# Escherichia coli Mannosyl-3-phosphoglycerate phosphatase (yedP)

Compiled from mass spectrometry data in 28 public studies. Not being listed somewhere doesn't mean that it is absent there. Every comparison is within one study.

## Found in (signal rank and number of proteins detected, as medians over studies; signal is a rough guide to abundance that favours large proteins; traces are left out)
cultured cells (Escherichia coli with Escherichia phage hildybeyeler) [no. 820 of 2400 (1 study)]
cultured cells [no. 900 of 1900 (22 studies, middle half 570 to 1100)]
biofilm [no. 980 of 2100 (2 studies, 910 to 1100)]

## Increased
Escherichia coli K-12 cells | editing-deficient IleRS vs wild-type IleRS, both with clpB deletion and norvaline added | 1.8-fold (n=4)
Escherichia coli K-12 cells | valine added vs no addition, editing-deficient IleRS with clpB deletion | 1.8-fold (n=4)
Escherichia coli K-12 cells | norvaline added vs no addition, editing-deficient IleRS with clpB deletion | 1.8-fold (n=4)
Escherichia coli K-12 cells | valine added vs no addition, editing-deficient IleRS | 1.7-fold (n=4)
Escherichia coli clinical strain B36 cells | human serum vs RPMI medium, 2 h | 1.5-fold (n=6)
Escherichia coli K-12 DH5α cells grown in M9LB medium | early stationary phase vs exponential phase | 2.1-fold (n=3)
OOPS interphase (protein-RNA adducts) from UV-cross-linked Escherichia coli K-12 DH5α cells grown in M9LB medium | early stationary phase vs exponential phase | 2.2-fold (n=3)
Escherichia coli BW25113 cells grown in M9 minimal medium | argR deletion vs wild type, both in glucose | 1.7-fold (n=3)
Escherichia coli BW25113 cells grown in M9 minimal medium | argR deletion vs wild type, both in glucose plus L-arginine | 1.6-fold (n=3)
Escherichia coli cells grown in M9 minimal medium | strain LY177 vs strain BW25113, both in glucose | 1.7-fold (n=3)
soluble fraction of E. coli delta metC cells grown in minimal medium to stationary phase | Resc4 expression vs natural metC expression | 2.3-fold (n=3)

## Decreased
biofilms of Escherichia coli strain Ec223 | TMN vs water control | 2.1-fold (n=4)
Escherichia coli K-12 cells growing in LB | 90 min outgrowth vs stationary phase (0 min) | 22-fold (n=2)
Escherichia coli MG1655 cultures grown to mid-log phase | relA spoT double mutant vs wild type | 11-fold (n=3)
Escherichia coli K-12 DH5α cells grown in M9LB medium | exponential phase vs lag phase | 1.4-fold (n=3)
Escherichia coli K-12 MG1655 cells grown in Gutnick minimal medium and nitrogen-starved for 24 h | hfq deletion vs wild type | 1.8-fold (n=3)
Escherichia coli BW25113 cells grown anaerobically in LB with nitrate | tusA deletion vs wild type | 3.4-fold (n=3)
Escherichia coli BW25113 cells grown anaerobically in LB with nitrate | mnmA deletion vs wild type | 1.9-fold (n=3)
engineered formatotrophic Escherichia coli K4 strains carrying the mevalonate pathway plasmid | evolved K4Me1 vs K4e parental strain, during mevalonate production | 1.7-fold (n=4)
engineered formatotrophic Escherichia coli K4 strains carrying the mevalonate pathway plasmid | evolved K4Me2 vs K4e parental strain, during mevalonate production | 4.2-fold (n=4)
engineered formatotrophic Escherichia coli K4 strains | evolved K4Me2 vs K4e parental strain | 1.6-fold (n=3)
Escherichia coli BW25113 cells grown in M9 minimal medium | glucose plus casamino acids vs glucose only, wild type | 1.9-fold (n=3)
Escherichia coli cells grown in M9 minimal medium | glucose plus casamino acids vs glucose only, strain LY177 | 4.5-fold (n=3)